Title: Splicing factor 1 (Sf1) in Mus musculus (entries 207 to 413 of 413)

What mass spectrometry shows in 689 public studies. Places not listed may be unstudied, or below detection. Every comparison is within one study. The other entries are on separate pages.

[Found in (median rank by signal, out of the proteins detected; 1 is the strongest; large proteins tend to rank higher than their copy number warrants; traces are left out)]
sublingual gland: rank 1400 of 3900 (1 study)
small intestine: rank 1700 of 6000 (2 studies, 1200 to 2300)
KPK cells: rank 1400 of 3700 (1 study)
C2C12 myoblasts: rank 940 of 1700 (1 study)
frontal cortex: rank 1700 of 5400 (2 studies, 1500 to 1900)
lung adenocarcinoma cells: rank 1700 of 5500 (1 study)
trachea: rank 820 of 1300 (1 study)
calvaria: rank 1600 of 4600 (1 study)
gonadal white adipocytes: rank 2000 of 7600 (1 study)
jejunum: rank 1700 of 5400 (3 studies, 1200 to 3600)
dorsal root ganglion: rank 2100 of 7900 (3 studies, 2000 to 2500)
colonic mucus: rank 910 of 1500 (1 study)
thalamus: rank 2200 of 8800 (1 study)
paw skin: rank 2000 of 6900 (2 studies, 1700 to 2200)
podocytes: rank 1800 of 5500 (2 studies, 1500 to 2000)
cecal contents (microbial community with Mus musculus): rank 1000 of 1800 (1 study)
alveolar macrophages: rank 1500 of 4000 (1 study)
pericytes: rank 1700 of 5000 (1 study)
liver: rank 1700 of 5100 (71 studies, middle half 1500 to 2200)
glomerulus: rank 1700 of 5100 (4 studies, 880 to 2200)
morula: rank 1600 of 4300 (2 studies, 1400 to 1800)
colon enterocytes: rank 950 of 1500 (1 study)
small intestine epithelium: rank 1600 of 4200 (2 studies, 1400 to 1800)
C2C12 myotubes: rank 1500 of 3800 (3 studies, 1100 to 1600)
3T3-L1 adipocytes: rank 1400 of 3000 (1 study)
liver sinusoidal endothelial cells: rank 2000 of 6500 (1 study)
peripheral nerve: rank 1400 of 2900 (1 study)
colon epithelial cells: rank 1700 of 4700 (5 studies, 800 to 2100)
aorta: rank 1700 of 4200 (2 studies, 1000 to 2300)
forebrain: rank 2300 of 7600 (1 study)
Y1 cells: rank 1500 of 3400 (1 study)
MIN6 cells: rank 2000 of 5600 (2 studies, 1900 to 2100)
brainstem: rank 1900 of 5000 (2 studies, 1500 to 2300)
skeletal muscle: rank 1800 of 4600 (5 studies, 1300 to 2600)
prostate: rank 1500 of 3100 (2 studies)
hippocampal neurons: rank 2300 of 7300 (2 studies, 1200 to 3400)
subcutaneous white adipose tissue: rank 2100 of 6100 (3 studies, 1800 to 3500)
submandibular gland: rank 1700 of 3900 (1 study)
mesangial cells: rank 1600 of 3500 (1 study)
cortical astrocytes: rank 2200 of 6500 (1 study)
lens: rank 1500 of 3100 (2 studies, 1300 to 1800)
brain: rank 1900 of 5100 (37 studies, middle half 1500 to 2500)
striatum: rank 2100 of 5700 (7 studies, 1900 to 3800)
embryo: rank 2000 of 5400 (2 studies, 700 to 3300)
lung tumor-derived cells: rank 1200 of 1800 (1 study)
colon: rank 1600 of 3300 (10 studies, middle half 1400 to 1800)
bone marrow-derived macrophages (Mus musculus with Mycobacterium avium): rank 1300 of 2100 (1 study)
synovial fluid cells: rank 1600 of 3100 (1 study)
left atrium: rank 2000 of 5300 (2 studies, 1600 to 2500)
lymph node fibroblastic reticular cells: rank 1500 of 2800 (1 study)
visceral adipose tissue: rank 2200 of 6300 (2 studies, 2000 to 2500)
cerebral cortex: rank 2000 of 5000 (13 studies, middle half 1500 to 2800)
hippocampal CA pyramidal cell layer: rank 1800 of 3800 (1 study)
right atrium: rank 2100 of 5500 (2 studies, 1700 to 2500)
hypothalamus: rank 2300 of 6200 (6 studies, 2000 to 2900)
hippocampus: rank 2000 of 4800 (32 studies, middle half 1700 to 2400)
Hoxb8-derived neutrophils: rank 1800 of 3900 (1 study)
cortical thymic epithelial cells: rank 1600 of 2900 (1 study)
spinal cord: rank 1700 of 3400 (4 studies, 1600 to 3600)
heart left ventricle: rank 1800 of 3500 (2 studies, 1600 to 1900)
right ventricle: rank 2100 of 4900 (3 studies, 1700 to 2900)
intestinal crypts: rank 1800 of 3800 (2 studies, 1300 to 2400)
muscle: rank 1800 of 3500 (1 study)
epididymal white adipose tissue: rank 2200 of 5500 (4 studies, 1700 to 2500)
diaphragm: rank 2400 of 6100 (1 study)
thoracic aorta: rank 2700 of 7900 (1 study)
heart: rank 2000 of 4600 (19 studies, middle half 1500 to 3000)
reticulocytes: rank 1600 of 2700 (1 study)
corpus callosum: rank 2200 of 5100 (2 studies, 1300 to 3000)
RAW264.7 cells (Mus musculus with Streptococcus suis): rank 1600 of 2800 (1 study)
subcutaneous adipose tissue: rank 2400 of 6200 (2 studies, 2200 to 2700)
kidney (Mus musculus with Mouse kidney parvovirus): rank 1400 of 2100 (1 study)
cortex: rank 2000 of 4200 (3 studies, 1500 to 2300)
brown adipose tissue: rank 2300 of 5300 (6 studies, 1600 to 2900)
kidney: rank 2400 of 5700 (17 studies, middle half 1900 to 2600)
muscle-tendon junction: rank 1800 of 3400 (1 study)
cortico-hippocampal neurons: rank 2000 of 3800 (1 study)
left ventricle: rank 2200 of 4900 (3 studies, 1800 to 2800)
nucleus accumbens: rank 2400 of 5400 (1 study)
tendon: rank 1900 of 3600 (1 study)
large intestine: rank 2800 of 7300 (1 study)
late 2-cell embryo: rank 2400 of 5200 (2 studies, 2200 to 2600)
soleus muscle: rank 2200 of 4200 (3 studies, 1100 to 2800)
inhibitory forebrain neurons: rank 2100 of 3800 (1 study)
prefrontal cortex: rank 2600 of 5600 (4 studies, 1300 to 2900)
sciatic nerve: rank 2500 of 5500 (6 studies, 1700 to 3400)
kidney tubules: rank 2700 of 6100 (2 studies, 2700 to 2800)
mini-oocytes: rank 2800 of 6000 (1 study)
cardiomyocytes: rank 2800 of 5800 (2 studies, 2000 to 3500)
quadriceps muscle: rank 2600 of 4700 (2 studies, 2400 to 2700)
full-grown oocytes: rank 2300 of 3400 (1 study)
midbrain: rank 2900 of 5100 (1 study)
circle of Willis: rank 2600 of 4000 (1 study)
gonadal adipose tissue: rank 3500 of 6400 (1 study)
MII oocytes: rank 3300 of 5200 (2 studies, 3100 to 3600)
late 1-cell embryo: rank 3400 of 5200 (2 studies, 3100 to 3600)
adipose tissue: rank 3900 of 6500 (1 study)

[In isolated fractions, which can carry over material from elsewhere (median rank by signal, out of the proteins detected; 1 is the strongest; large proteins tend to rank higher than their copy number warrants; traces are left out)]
RAW264.7 cells, phagosomes: rank 31 of 2800 (1 study)
T-cell blasts, exosomes: rank 120 of 3100 (1 study)
early differentiated embryonic stem cells, chromatin: rank 170 of 4200 (1 study)
embryonic stem cells, nuclear extract: rank 180 of 3200 (2 studies, 160 to 200)
epiblast stem cells, chromatin: rank 200 of 4000 (1 study)
embryonic stem cells, chromatin: rank 180 of 3000 (4 studies, 98 to 230)
bone marrow-derived dendritic cells, phagosomes: rank 180 of 2300 (1 study)
iKras PDAC cells, RNA-bound proteins (OOPS interface): rank 180 of 2200 (1 study)
T-cell blasts, T-cell immunological synaptosomes: rank 240 of 3300 (1 study)
embryonic stem cells, nucleus: rank 290 of 4200 (3 studies, 160 to 480)
bone marrow, membranes: rank 430 of 8500 (1 study)
embryonic stem cells, acid-extracted histones: rank 170 of 1200 (1 study)
iKras PDAC cells, OOPS organic phase: rank 270 of 2600 (1 study)
bone marrow, cytoplasm: rank 500 of 7300 (1 study)
bone marrow-derived macrophages, phagosomes: rank 290 of 2100 (1 study)
pluripotent stem cells, chromatin: rank 490 of 5600 (1 study)
liver, nucleus: rank 360 of 2800 (1 study)
pancreas, soluble fraction: rank 570 of 4000 (1 study)
mesothelial cells, membranes: rank 700 of 6000 (1 study)
liver, pericentric heterochromatin: rank 420 of 2100 (1 study)
brain, nucleus: rank 520 of 3100 (1 study)
liver, nuclear extract: rank 760 of 6500 (1 study)
Engelbreth-Holm-Swarm sarcoma, extracellular matrix: rank 400 of 1600 (1 study)
pachytene/diplotene/diakinesis spermatocytes, chromatin: rank 450 of 2000 (1 study)
kidney, nuclear extract: rank 860 of 7200 (1 study)
brain, pericentric heterochromatin: rank 540 of 2800 (1 study)
MH-S cells, extracellular vesicles: rank 670 of 4300 (1 study)
induced regulatory T cells, cell surface: rank 520 of 2400 (1 study)
embryonic fibroblasts, chromatin gradient fraction 4: rank 470 of 1900 (1 study)
retina, membranes: rank 700 of 4200 (1 study)
embryonic stem cells, cytosol: rank 630 of 3300 (1 study)
C2C12 cells, cytoplasm: rank 920 of 6900 (1 study)
hepatic stellate cells, membranes: rank 750 of 3900 (1 study)
cortical cultures, culture medium (Mus musculus with Human alphaherpesvirus 1): rank 640 of 2600 (1 study)
cortical cultures, culture medium: rank 650 of 2500 (1 study)
hepatic stellate cells, cytosol: rank 800 of 3100 (1 study)
small intestinal epithelial cells, membranes: rank 1100 of 6400 (1 study)
lung, nuclear extract: rank 1300 of 7400 (1 study)
C2C12 cells, nucleus: rank 1200 of 5800 (1 study)
small intestinal epithelial cells, cytosol: rank 1100 of 4900 (1 study)
cancer-associated fibroblasts, culture medium: rank 1000 of 3400 (1 study)
bone marrow neutrophils, neutrophil extracellular traps: rank 1300 of 4600 (1 study)
brain microvessels, microvascular fragments: rank 1900 of 9100 (1 study)
stem cells, chromatin: rank 1400 of 4600 (1 study)
hippocampus, cytosol: rank 1800 of 7800 (1 study)
cerebral cortex, cytosol: rank 1900 of 8200 (1 study)
liver, cytoplasm: rank 1800 of 6600 (1 study)

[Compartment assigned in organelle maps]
nucleus, non-chromatin: E14TG2a cells

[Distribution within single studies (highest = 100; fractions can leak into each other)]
glomerular endothelial cells 100, mesangial cells 60, podocytes 37
thymus 100, spleen 60, lung 20
blastocyst 100, morula 60, 8-cell embryo 39, 4-cell embryo 32, down to late 1-cell embryo 16
microglia 100, BV-2 cells 25, cultured microglia 17
kidney 100, small intestine 93, bone marrow 79, large intestine 79, down to stomach 48
dorsal root ganglion 100, paw skin 79, dorsal spinal cord 45, sciatic nerve 42
fractions of neural stem cells: nucleus 100, whole 54, cytosol 37
fractions of 4T1 cells: 2800 g pellet 100, large extracellular vesicles 100, small extracellular vesicles 55, blebbisomes 32, down to motile vesicles 19

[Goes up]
secreted proteins in concentrated culture supernatant of mouse 9091 pancreatic cancer cells; trametinib plus nintedanib (3 days) vs untreated: 5-fold (n=3)
secreted proteins in concentrated culture supernatant of mouse 9091 pancreatic cancer cells; trametinib plus nintedanib (7 days) vs untreated: 5.4-fold (n=3)
blastocysts from C57BL/6J female x PWK/PhJ male mice, cultured in vitro from 8-cell embryos vs full-grown oocytes of C57BL/6J female mice; blastocyst vs full-grown oocyte: 7.7-fold (n=2)
decellularized extracellular matrix of colon from mice; DSS colitis day 80 vs healthy: 2.2-fold (n=5)
intestinal epithelial cells isolated from the colon of mice; wild-type Citrobacter rodentium infection vs uninfected: 1.4-fold (n=2)
kidney of adult mice; unilateral ureteral obstruction vs sham operation: 2.4-fold (n=5)
mouse oocytes and preimplantation embryos; late 2-cell embryo vs late 1-cell embryo: 1.7-fold (n=3)
liver of C57BL/6N-background mice; Apc/Smad4 intestinal cancer cachexia vs wild-type littermates, females: 1.3-fold (n=2)
liver of C57BL/6N-background mice; Apc/Smad4 intestinal cancer cachexia vs wild-type littermates, males: 1.4-fold (n=2)
sorted blood reticulocytes of mice; Maea conditional knockout (Vav1-Cre) vs wild type: 1.6-fold (n=2)
right ventricle of mice; Pkp2 conditional knockout vs control: 1.5-fold (n=5)

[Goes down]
cytoplasmic fraction of bone marrow cells from INR leukemic mice co-cultured with bone marrow endothelial cells; Compound 27 Elovl1 inhibitor (5 days) vs vehicle: 1.6-fold (n=3)
kidney of C57BL/6J mice; 4 weeks vs 1 week of age: 1.7-fold (n=10)
whole lenses of postnatal day 1 C57BL/6J mice vs whole lenses of embryonic day 15.5 C57BL/6J mice; postnatal day 1 vs embryonic day 15.5, wild type: 1.4-fold (n=3)
mouse NIH/3T3 fibroblasts; cycloheximide vs control: 2.3-fold (n=4)
oocytes isolated from mouse ovaries; postnatal day 5 vs day 2: 1.6-fold (n=6)
oocytes isolated from mouse ovaries; postnatal day 15 vs day 10: 2.6-fold (n=6)
pancreatic islets of female mice; beta-cell Vps41 knockout vs floxed control: 1.5-fold (n=3)
primary hepatocytes isolated from liver of adult male C57BL/6NTac mice and 2D-cultured vs liver of adult male C57BL/6NTac mice; 24 h 2D culture of primary hepatocytes vs whole liver: 2.1-fold (n=8)

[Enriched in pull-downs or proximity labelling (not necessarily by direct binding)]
brain tissue of wild-type and R6/2 Huntington's disease model mice, co-immunoprecipitation; anti-RBM5 rabbit antibody pull-down vs no-antibody control, wild type: quantified only in WT RBM5 rabbit Ab (n=4)
streptavidin pull-downs of BirA*-fusion proximity labeling in mouse embryonic fibroblasts (MEFs); BirA*-Roquin-1 pull-down vs BirA* alone: 2.4-fold (n=4)
nuclear extracts of mouse embryonic stem cells incubated with beads; Klf2 pull-down vs control pull-down: 2-fold (n=2, technical repeats)
anti-FLAG pull-downs from crosslinked chromatin of mouse embryonic stem cells; wild-type Morc3-3xFLAG rescue pull-down vs untagged control pull-down: quantified only in Morc3 wt rescue (n=3)
anti-GFP pull-downs from nuclear extracts of mouse E14 embryonic stem cells; SPIC-GFP pull-down vs wild-type control pull-down, 2i inhibitors and LIF for 3 days: 2.6-fold (n=3)
streptavidin pull-downs from mouse gastruloids expressing a p300 proximity-labelling fusion; biotin-labelled p300 proximity pull-down vs no-biotin control: 2.4-fold (n=3)
phagosome lumen proximity-labeling pull-downs from immortalized mouse bone marrow-derived macrophages; HRP-coated E. coli phagosome labeling vs unlabeled E. coli control: 4.2-fold (n=3)
anti-GR chromatin pull-downs from liver of mice on a high-fat diet vs anti-IgG chromatin pull-downs from liver of mice on a high-fat diet; GR ChIP vs IgG ChIP, high-fat diet: 2-fold (n=3)
ChIP pull-downs of crosslinked chromatin from mouse liver; TRF2 ChIP vs IgG ChIP: 18-fold (n=4)
chromatin immunoprecipitates from formaldehyde-crosslinked lung of C57BL/6N mice; BMAL1 pull-down vs IgG control, ZT7: 2.5-fold (n=3)
chromatin immunoprecipitates from formaldehyde-crosslinked lung of C57BL/6N mice; CLOCK pull-down vs IgG control, ZT7: 2.6-fold (n=3)
RIME antibody pull-downs from mouse Neuro-2a cells; anti-ARGLU1 pull-down vs IgG, both vehicle-treated: 11-fold (n=2)
streptavidin pull-downs of biotinylated proteins from S-phase synchronized mouse NIH3T3 cells; MCM2-TurboID pull-down vs control: 10-fold (n=2)
streptavidin pull-downs of biotinylated proteins from S-phase synchronized mouse NIH3T3 cells; POLE3-TurboID pull-down vs control: 8.9-fold (n=2)

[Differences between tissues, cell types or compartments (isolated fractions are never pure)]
extracellular vesicles from mouse 4T1 breast cancer cells; MoVes vs small EVs: 2.5-fold lower (n=3)
extracellular vesicles from mouse 4T1 breast cancer cells; MoVes vs large EVs: 5.9-fold lower (n=3)
Mus musculus; brain capillary fraction vs whole brain lysate: 2.4-fold higher (n=4)
Mus musculus; cerebellum vs frontal cortex: 1.8-fold higher (n=8)
Mus musculus; GFP-positive interneurons vs GFP-negative cells, both sham: 1.5-fold higher (n=6)
Mus musculus; dentate gyrus granule cells vs CA pyramidal cells: 3.3-fold higher (n=2)
Mus musculus; dorsal spinal cord vs dorsal root ganglia: 2.2-fold lower (n=6)
Mus musculus; lung vs kidney: quantified only in lung (n=3)
Mus musculus nuclear extract; lung vs liver, ZT7: 1.9-fold lower (n=3)
Mus musculus; mesangial cells vs endothelial cells: 1.6-fold lower (n=5)
mouse neural stem cells; nucleus vs whole cell input: 1.8-fold higher (n=4)
mouse neural stem cells; nucleus vs cytosol: 2.6-fold higher (n=4)
Mus musculus; podocytes vs endothelial cells: 2.7-fold lower (n=5)
Mus musculus T-cell blasts; TIS vs parental cell lysate: 2.9-fold higher (n=3)
Mus musculus T-cell blasts; exosomes vs parental cell lysate: 9.8-fold higher (n=3)
Mus musculus T-cell blasts; TIS vs parental cell lysate: 8.6-fold higher (n=3)

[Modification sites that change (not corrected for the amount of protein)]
S272 phosphorylation (Q64213): mouse Ba/F3 pro-B cells expressing JAK2; EPO vs untreated, wild-type JAK2: 2-fold higher (n=4)
S302 phosphorylation (Q15637): Erk1-knockout, Erk2-null mouse embryonic stem cells expressing analogue-sensitive Erk2 Q103A and inducible cRAF-ErT2; 4OHT induction of cRAF-ErT2 (2 h) vs non-induced, both with DMSO: 2.6-fold higher (n=3)
S302 phosphorylation (Q15637): Erk1-knockout, Erk2-null mouse embryonic stem cells expressing analogue-sensitive Erk2 Q103A and inducible cRAF-ErT2; 1-NM-PP1 vs DMSO pretreatment, both with 4OHT induction: 3.9-fold lower (n=3)
S80 phosphorylation (Q64213): mouse Ba/F3 pro-B cells expressing JAK2; ruxolitinib and EPO vs EPO alone, wild-type JAK2: 1.5-fold higher (n=4)
S82 phosphorylation (Q64213): isolated pancreatic islets of mice; norepinephrine (30 min) vs untreated: 1.4-fold higher (n=3)